== Pseudomonas putida NADH-quinone oxidoreductase subunit A (nuoA) ==

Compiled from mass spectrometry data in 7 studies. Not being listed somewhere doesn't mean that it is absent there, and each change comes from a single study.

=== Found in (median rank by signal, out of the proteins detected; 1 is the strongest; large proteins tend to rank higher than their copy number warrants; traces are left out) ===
• cultured cells  no. 1200 of 1900 (6 studies, 1000 to 1400)

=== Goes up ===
• p-coumarate added to D-alanine and L-malate vs D-alanine and L-malate alone — engineered Pseudomonas putida KT2440 strain grown in M9 minimal medium — 1.8x (n=3)
• isoprenol vs no isoprenol — Pseudomonas putida KT2440 strain HGL0640 cultured in M9 glucose medium — 2x (n=3)
• glucose with acetate vs glucose alone — Pseudomonas putida KT2440 wild-type strain cultures — 3.1x (n=3)

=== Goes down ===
• CRISPRi PP_0368+PP_0812+PP_0813+PP_0815 vs control strain — Pseudomonas putida KT2440 CRISPRi strains engineered for isoprenol production — 1.7x (n=3)
• CRISPRi PP_0812+PP_0815+PP_2136 vs control strain — Pseudomonas putida KT2440 CRISPRi strains engineered for isoprenol production — 1.9x (n=3)
• CRISPRi PP_0812+PP_0815+PP_4189 vs control strain — Pseudomonas putida KT2440 CRISPRi strains engineered for isoprenol production — 1.7x (n=3)
• CRISPRi PP_0813+PP_0814+PP_0815 vs control strain — Pseudomonas putida KT2440 CRISPRi strains engineered for isoprenol production — 1.6x (n=3)